**XPNPEP3, Xaa-Pro aminopeptidase 3 in Homo sapiens (entries 1 to 271 of 542)**

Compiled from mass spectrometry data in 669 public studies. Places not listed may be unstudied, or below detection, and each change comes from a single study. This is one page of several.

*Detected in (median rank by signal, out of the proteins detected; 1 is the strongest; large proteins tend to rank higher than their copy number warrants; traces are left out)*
vertebra bone marrow [no. 49 of 5400 (1 study)]
VL-17A cells [no. 74 of 6100 (1 study)]
LGG275 astrocytoma cells [no. 73 of 5300 (1 study)]
KM12C cells [no. 96 of 6800 (1 study)]
skin tumor [no. 140 of 6500 (1 study)]
KM12SM cells [no. 140 of 6700 (1 study)]
liver endothelial cells [no. 170 of 8400 (1 study)]
blood outgrowth endothelial cells [no. 180 of 8300 (1 study)]
cardiac endothelial cells [no. 180 of 8400 (1 study)]
aortic endothelial cells [no. 190 of 8600 (1 study)]
lung endothelial cells [no. 200 of 8500 (1 study)]
kidney endothelial cells [no. 210 of 8500 (1 study)]
skull [no. 190 of 5100 (1 study)]
brain endothelial cells [no. 240 of 8500 (1 study)]
EBC-1 cells [no. 220 of 7100 (1 study)]
differentiated neurons [no. 160 of 3200 (1 study)]
cardiac microtissues [no. 150 of 2800 (1 study)]
SK-MEL-2 cells [no. 250 of 6600 (1 study)]
HEL cells [no. 230 of 5500 (1 study)]
pelvis [no. 250 of 5400 (1 study)]
intestinal organoid monolayers (Homo sapiens with microbial community) [no. 270 of 6300 (1 study)]
endothelial colony forming cells [no. 320 of 8300 (1 study)]
MAST109 cells [no. 330 of 8700 (1 study)]
rectal cancer [no. 230 of 4000 (1 study)]
coronary artery endothelial cells [no. 250 of 4800 (2 studies, 250 to 260)]
NCI-H2030 cells [no. 300 of 6200 (1 study)]
placenta [no. 190 of 2500 (1 study)]
articular chondrocytes [no. 330 of 7200 (1 study)]
Mast97 cells [no. 360 of 8700 (1 study)]
KCNR cells [no. 380 of 8700 (1 study)]
ovary [no. 200 of 2300 (1 study)]
LPS141 cells [no. 350 of 6600 (1 study)]
parietal cortex [no. 270 of 3700 (1 study)]
occipital cortex [no. 290 of 3800 (1 study)]
temporal lobe [no. 310 of 3800 (1 study)]
vertebra [no. 410 of 5700 (1 study)]
iPSC-derived macrophages [no. 400 of 5300 (3 studies, 76 to 2000)]
cerebral organoids [no. 480 of 6800 (3 studies, 370 to 4200)]
anus [no. 300 of 2600 (1 study)]
ReN-derived astrocytes [no. 290 of 2300 (1 study)]
patient-derived tumoroids [no. 600 of 6600 (1 study)]
interventricular septum [no. 560 of 5400 (1 study)]
CD8+ CAR-T cells [no. 600 of 6400 (1 study)]
tear fluid [no. 400 of 2400 (2 studies, 210 to 580)]
iPSC-derived endothelial cells [no. 670 of 6700 (1 study)]
seminal vesicle [no. 370 of 1800 (1 study)]
hTERT-BJ-5ta fibroblasts [no. 420 of 2300 (1 study)]
medulla oblongata [no. 520 of 2900 (1 study)]
choroid plexus organoids [no. 860 of 6300 (1 study)]
tonsil [no. 530 of 2200 (1 study)]
epidermal keratinocytes [no. 670 of 3400 (2 studies, 65 to 1300)]
myocardium [no. 620 of 2800 (1 study)]
skull bone marrow [no. 790 of 4300 (1 study)]
lung [no. 1200 of 8800 (3 studies, 1100 to 5900)]
appendix [no. 570 of 2000 (1 study)]
leukemic stem/progenitor cells [no. 1100 of 7800 (1 study)]
thyroid [no. 640 of 2100 (2 studies, 570 to 720)]
KM12 cells [no. 1200 of 6700 (1 study)]
testis [no. 660 of 2000 (1 study)]
mobilized peripheral blood CD34+ cells [no. 1400 of 8300 (1 study)]
EGI-1 cells [no. 1200 of 5800 (1 study)]
iPSC-derived astrocytes [no. 1300 of 6800 (4 studies, 170 to 2500)]
induced neurons [no. 1400 of 7600 (3 studies, 1300 to 3100)]
pancreas [no. 1200 of 5500 (2 studies, 720 to 1600)]
A375R cells [no. 1200 of 5600 (1 study)]
Kasumi-1 cells [no. 1100 of 4200 (1 study)]
endometrium [no. 1000 of 4000 (1 study)]
cardiac organoids [no. 1200 of 5200 (2 studies, 370 to 2000)]
right ventricle myocardium [no. 890 of 2600 (1 study)]
LS180 cells [no. 1800 of 11000 (1 study)]
primary hepatocytes [no. 1300 of 5400 (2 studies, 1200 to 1400)]
NCI-H23 cells [no. 1400 of 6100 (2 studies, 59 to 2700)]
astrocytes [no. 1200 of 4800 (2 studies, 87 to 2400)]
adrenal gland [no. 1300 of 4900 (2 studies, 340 to 2300)]
U-87 MG cells [no. 1700 of 7900 (2 studies, 770 to 2700)]
cultured breast cell line [no. 1600 of 6900 (1 study)]
brain microvascular endothelial cells [no. 1300 of 4500 (4 studies, 310 to 5100)]
CaOV3 cells [no. 1400 of 5000 (1 study)]
kidney tubulointerstitium [no. 1600 of 6800 (1 study)]
GSC456 glioblastoma stem cells [no. 1700 of 7000 (1 study)]
LS174T cells [no. 1600 of 6000 (1 study)]
left ventricle myocardium [no. 1100 of 2700 (2 studies, 750 to 1500)]
Calu-3 cells [no. 1900 of 7400 (2 studies, 1800 to 2000)]
decidua [no. 980 of 1900 (1 study)]
BE(2)-C cells [no. 1700 of 5400 (2 studies, 1200 to 2100)]
MCF10A cells [no. 1900 of 6800 (6 studies, 180 to 3300)]
cervical squamous cell carcinoma cells [no. 1800 of 6300 (1 study)]
iPSC-derived cardiomyocytes [no. 1800 of 6000 (7 studies, 1200 to 4100)]
medulloblastoma [no. 1900 of 7200 (1 study)]
HMC3 cells [no. 2100 of 8100 (2 studies, 1600 to 2600)]
prostate cancer cells [no. 2200 of 8400 (2 studies, 50 to 4300)]
frontal cortex [no. 1700 of 5300 (2 studies, 310 to 3100)]
granulosa cells [no. 1700 of 4600 (1 study)]
heart left ventricle [no. 1600 of 4300 (4 studies, 1200 to 2000)]
colon [no. 1400 of 3400 (2 studies, 370 to 2500)]
neuroepithelial stem cells [no. 1400 of 3200 (1 study)]
HEK293T cells (Homo sapiens with Severe acute respiratory syndrome coronavirus 2) [no. 1800 of 5200 (1 study)]
ovarian tumor [no. 2200 of 7700 (2 studies, 90 to 4300)]
kidney tubules [no. 1800 of 5000 (1 study)]
proximal tubular epithelial cells [no. 2000 of 6400 (1 study)]
Calu-3 cells (Homo sapiens with Severe acute respiratory syndrome coronavirus 2) [no. 2200 of 7400 (3 studies, 1800 to 2800)]
adipocytes [no. 1400 of 3000 (1 study)]
ES-2 cells [no. 1800 of 4800 (1 study)]
DLD-1 cells [no. 1900 of 5600 (6 studies, 1400 to 4600)]
Huh7 cells (Homo sapiens with SARS coronavirus) [no. 2100 of 6500 (1 study)]
KBM-7 cells [no. 2300 of 7500 (1 study)]
DAOY cells [no. 2200 of 7000 (1 study)]
LNCaP cells [no. 1800 of 4900 (4 studies, 950 to 2000)]
BT12 cells [no. 1300 of 2400 (1 study)]
HD-MB03 cells [no. 1700 of 4300 (2 studies, 1200 to 2300)]
Huh7 xenograft tumor (Homo sapiens with Mus musculus) [no. 1800 of 4400 (1 study)]
NIH:OVCAR-3 cells [no. 1900 of 4900 (1 study)]
bone marrow mesenchymal stem cells [no. 2200 of 7100 (1 study)]
HUVEC [no. 2300 of 7500 (4 studies, 170 to 4500)]
iPSC-derived neural stem cells (Homo sapiens with Dengue virus) [no. 1000 of 1500 (1 study)]
hTERT RPE-1 cells [no. 2400 of 7800 (2 studies, 51 to 4700)]
hepatocytes [no. 1600 of 3500 (7 studies, 1200 to 2000)]
dermal microvascular endothelial cells [no. 2200 of 6700 (2 studies, 260 to 4200)]
MEG-01 cells [no. 2300 of 7300 (2 studies, 260 to 4400)]
GP2d cells [no. 2200 of 6200 (1 study)]
VCaP cells [no. 2200 of 6300 (2 studies, 240 to 4100)]
Ewing sarcoma cells [no. 2400 of 7300 (1 study)]
RT-112 cells [no. 1400 of 2600 (1 study)]
MCF7-TR cells [no. 1600 of 3100 (1 study)]
IGROV1 cells [no. 2000 of 5200 (1 study)]
left ventricle [no. 2000 of 5000 (5 studies, 1400 to 2300)]
SNU-C5 cells (Homo sapiens with Escherichia coli) [no. 2700 of 9100 (1 study)]
HAP1 cells [no. 2400 of 7100 (8 studies, middle half 1300 to 3300)]
N/TERT-1 keratinocytes [no. 2300 of 6900 (1 study)]
prostate tumor orthograft (Homo sapiens with Mus musculus) [no. 1500 of 2700 (1 study)]
Caco-2 cells [no. 2100 of 5700 (4 studies, 1400 to 2600)]
right atrium [no. 2100 of 5200 (2 studies, 1700 to 2400)]
limbal epithelial stem cells [no. 1800 of 4100 (1 study)]
lymphoma cell lines [no. 2700 of 9100 (1 study)]
HSC-6 cells [no. 1600 of 3200 (1 study)]
astrocytes (Homo sapiens with Human immunodeficiency virus 1 with Severe acute respiratory syndrome coronavirus 2) [no. 2200 of 5600 (1 study)]
SNU-C5 cells [no. 2600 of 8000 (1 study)]
JHOC-5 cells [no. 2400 of 6900 (2 studies, 1900 to 2900)]
A549 cells (Homo sapiens with Human adenovirus C serotype 5) [no. 2200 of 5600 (1 study)]
melanoma [no. 2500 of 7400 (2 studies, 470 to 4600)]
liver [no. 2100 of 4800 (16 studies, middle half 1700 to 2400)]
22Rv1 cells [no. 2100 of 4900 (5 studies, 30 to 5000)]
LNCaP AI cells [no. 2400 of 6700 (1 study)]
A2780 cells [no. 2600 of 7300 (3 studies, 1800 to 2900)]
AML cells [no. 2400 of 6200 (2 studies, 1800 to 2900)]
LP-1 cells [no. 2700 of 8100 (1 study)]
neural progenitor cells [no. 2600 of 7500 (2 studies, 2500 to 2800)]
pericytes [no. 2400 of 6500 (1 study)]
451Lu cells [no. 1900 of 4000 (1 study)]
Huh7 cells [no. 2600 of 7400 (9 studies, middle half 1600 to 2800)]
HepAD38 cells [no. 2000 of 4400 (1 study)]
Huh7 cells (Homo sapiens with MERS coronavirus) [no. 2500 of 6900 (1 study)]
glioblastoma primary cells [no. 1700 of 3200 (1 study)]
astrocytes (Homo sapiens with Severe acute respiratory syndrome coronavirus 2) [no. 2300 of 5600 (1 study)]
H441 cells [no. 2700 of 7700 (2 studies, 2300 to 3200)]
HT-1080 cells [no. 2800 of 8200 (3 studies, 1300 to 3800)]
OPM-2 cells [no. 2800 of 8100 (1 study)]
retinal pigment epithelium [no. 2600 of 7100 (1 study)]
iPSC-derived cardiac cells [no. 2600 of 6800 (1 study)]
PC-3 cells [no. 2700 of 7500 (5 studies, 53 to 3600)]
giant cell tumor of bone cells [no. 2600 of 7000 (1 study)]
aortic smooth muscle cells [no. 2300 of 5300 (1 study)]
brain [no. 2300 of 5100 (2 studies, 300 to 4200)]
prostate cancer organoids [no. 2700 of 7100 (1 study)]
heart [no. 2100 of 4200 (3 studies, 1900 to 2300)]
enteroids [no. 2500 of 6300 (1 study)]
KYSE-270 cells [no. 2900 of 8300 (1 study)]
SF188 cells [no. 1700 of 2800 (1 study)]
1321N1 cells [no. 3400 of 11000 (1 study)]
MEL202 R625G-DEG cells [no. 2900 of 7900 (1 study)]
T47D cells [no. 2200 of 4700 (6 studies, 1800 to 4300)]
HEK293T cells [no. 2600 of 6300 (30 studies, middle half 1600 to 3300)]
THP-1 macrophages [no. 2400 of 5500 (3 studies, 320 to 3700)]
pericytes (Homo sapiens with Human immunodeficiency virus 1 with Severe acute respiratory syndrome coronavirus 2) [no. 2700 of 6500 (1 study)]
substantia nigra [no. 2400 of 5200 (1 study)]
1BR3-hTERT cells [no. 2800 of 7400 (1 study)]
sperm [no. 2300 of 5000 (3 studies, 46 to 3700)]
kidney [no. 2100 of 3900 (5 studies, 1600 to 3500)]
pericytes (Homo sapiens with Severe acute respiratory syndrome coronavirus 2) [no. 2700 of 6500 (1 study)]
occipital artery [no. 2200 of 4200 (1 study)]
induced hepatocytes [no. 2600 of 5900 (1 study)]
intrahepatic cholangiocarcinoma cell lines [no. 1700 of 2700 (1 study)]
NCI-H660 cells [no. 3300 of 9500 (1 study)]
colon cancer cells [no. 2600 of 6100 (1 study)]
Huh7 cells (Homo sapiens with Severe acute respiratory syndrome coronavirus 2) [no. 2900 of 7600 (1 study)]
RKO cells [no. 2700 of 6500 (6 studies, 2000 to 4100)]
jejunal enteroids [no. 2800 of 6700 (1 study)]
osteosarcoma cells [no. 2900 of 7100 (1 study)]
mammary xenograft tumor (Homo sapiens with Mus musculus) [no. 3100 of 8100 (1 study)]
naive pluripotent stem cells [no. 2200 of 4300 (1 study)]
293T cells [no. 3000 of 7600 (1 study)]
C3A cells [no. 2000 of 3400 (1 study)]
RMG-1 cells [no. 1700 of 2500 (1 study)]
mammary epithelial and breast cancer cell lines [no. 2300 of 4300 (1 study)]
BT-474 cells [no. 2700 of 6100 (3 studies, 2100 to 3400)]
pluripotent stem cells [no. 2600 of 5600 (1 study)]
HEK293 cells [no. 2900 of 6800 (30 studies, middle half 1800 to 3900)]
tumor [no. 2700 of 6200 (1 study)]
left atrium [no. 2500 of 5300 (1 study)]
breast tumor [no. 2600 of 5700 (2 studies, 2100 to 3100)]
MIA PaCa-2 cells [no. 2700 of 6100 (9 studies, middle half 2200 to 2900)]
kidney cortex [no. 2400 of 4600 (2 studies, 1900 to 2900)]
293T cells (Homo sapiens with Severe acute respiratory syndrome coronavirus 2) [no. 3100 of 7600 (1 study)]
HCT116 cells [no. 2700 of 5800 (23 studies, middle half 2400 to 2900)]
MCF-7 cells [no. 2800 of 6400 (19 studies, middle half 1600 to 3100)]
neural stem cells [no. 3200 of 8400 (2 studies, 2700 to 3700)]
A431 cells [no. 3100 of 7900 (3 studies, 2800 to 4400)]
SK-MEL-28 cells [no. 3700 of 11000 (1 study)]
hepatocyte spheroids [no. 2100 of 3400 (2 studies, 2000 to 2200)]
SU.86.86 cells [no. 3200 of 7900 (1 study)]
HepG2 cells [no. 2900 of 6700 (17 studies, middle half 1800 to 3500)]
lung adenocarcinoma cells [no. 3000 of 7100 (2 studies, 2200 to 3900)]
HPNE cells [no. 2500 of 4900 (1 study)]
imBMEP-A cells [no. 2100 of 3500 (1 study)]
colorectal cancer organoids [no. 2900 of 6300 (2 studies, 2600 to 3200)]
CD4+ CAR-T cells [no. 2600 of 5100 (1 study)]
MOLM-13 cells [no. 3000 of 6600 (2 studies, 2700 to 3300)]
trophectoderm-like cells [no. 3400 of 8600 (1 study)]
cholangiocytes [no. 3200 of 7500 (1 study)]
diffuse intrinsic pontine glioma cells [no. 2300 of 3800 (1 study)]
T-REx-293 cells [no. 3500 of 8900 (1 study)]
Panc-1 cells [no. 3000 of 6600 (5 studies, 250 to 3400)]
HEK293A cells [no. 2400 of 4400 (1 study)]
valve interstitial cells [no. 3200 of 7600 (1 study)]
OVSAHO cells [no. 2600 of 5000 (1 study)]
SK-OV-3 cells [no. 2600 of 4900 (1 study)]
osteoblasts [no. 3100 of 7100 (1 study)]
A-498 cells [no. 3200 of 7400 (1 study)]
induced pluripotent stem cells [no. 3300 of 7800 (12 studies, middle half 2400 to 4000)]
A549 cells (Homo sapiens with Simian adenovirus Y25 with Severe acute respiratory syndrome coronavirus 2) [no. 3000 of 6400 (1 study)]
Hep3B2.1-7 cells [no. 3100 of 6600 (1 study)]
blastocyst [no. 2900 of 5800 (1 study)]
keratinocytes [no. 2500 of 4400 (2 studies)]
SUM159PT cells [no. 2800 of 5600 (3 studies, 2700 to 4100)]
bladder cancer cell lines [no. 2700 of 4900 (1 study)]
HaCaT cells [no. 3500 of 8400 (3 studies, 3400 to 3600)]
KURAMOCHI cells [no. 2700 of 5100 (1 study)]
SK-BR-3 cells [no. 2900 of 5600 (1 study)]
Ishikawa cells [no. 3200 of 6800 (1 study)]
A549 cells (Homo sapiens with Influenza A virus) [no. 3600 of 8800 (2 studies, 3500 to 3700)]
germinal vesicle oocytes [no. 3000 of 6000 (1 study)]
glioblastoma cells [no. 3200 of 6800 (4 studies, 260 to 4600)]
HL-60 cells [no. 2900 of 5700 (3 studies, 2400 to 3900)]
A549-ACE2 cells [no. 2800 of 5300 (2 studies)]
Caco-2 cells (Homo sapiens with Severe acute respiratory syndrome coronavirus 2) [no. 2800 of 5100 (4 studies, 2200 to 3200)]
H4 cells [no. 2800 of 5100 (1 study)]
IMR-90 cells [no. 3400 of 7500 (1 study)]
MDA-MB-468 cells [no. 3200 of 6700 (3 studies, 2900 to 3700)]
QBI-293 cells [no. 3300 of 7000 (1 study)]
dermal fibroblasts [no. 3100 of 6100 (4 studies, 110 to 4400)]
MNT-1 cells [no. 3000 of 5800 (2 studies, 2400 to 3600)]
SW620 cells [no. 3300 of 6800 (3 studies, 200 to 3500)]
HCC1937 cells [no. 2500 of 4100 (1 study)]
U251 cells [no. 3000 of 5700 (2 studies, 2500 to 3500)]
Ramos cells [no. 3200 of 6600 (3 studies, 2300 to 4700)]
SCC-25 cells [no. 2300 of 3300 (1 study)]
MOLT-4 cells [no. 2800 of 5000 (1 study)]
gingival fibroblasts (Homo sapiens with Human alphaherpesvirus 1) [no. 2900 of 5200 (1 study)]
MM.1S cells [no. 3100 of 5900 (7 studies, 180 to 3900)]
liver metastasis [no. 3400 of 7000 (1 study)]
A549 cells [no. 3200 of 6500 (19 studies, middle half 2700 to 3500)]
SIG-M5 cells [no. 3100 of 5800 (1 study)]
HMy2.C1R cells [no. 3500 of 7700 (1 study)]
SW480 cells [no. 3500 of 7400 (6 studies, 90 to 4300)]
right atrial appendage [no. 2500 of 3900 (1 study)]
CD4+ T cells [no. 3500 of 7700 (1 study)]
kidney tubular epithelial cells [no. 3900 of 9200 (1 study)]
urothelial tumor cells [no. 2500 of 3700 (1 study)]
THP-1 cells [no. 3200 of 6100 (10 studies, middle half 2600 to 3800)]
temporal artery [no. 2600 of 4200 (1 study)]
MDA-MB-231-LM2 cells [no. 3000 of 5600 (1 study)]